AP3S1 – Adaptor related protein complex 3 subunit sigma 1, Equus caballus [A0A3Q2GVS5]

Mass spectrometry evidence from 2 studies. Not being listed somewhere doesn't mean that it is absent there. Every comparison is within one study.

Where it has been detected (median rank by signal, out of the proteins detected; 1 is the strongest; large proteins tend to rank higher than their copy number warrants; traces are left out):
* superficial digital flexor tendon	rank 2000 of 4600 (1 study)
* common digital extensor tendon	rank 1900 of 3800 (1 study)
* deep digital flexor tendon	rank 2200 of 3900 (1 study)
* myofibroblasts	rank 2200 of 3200 (1 study)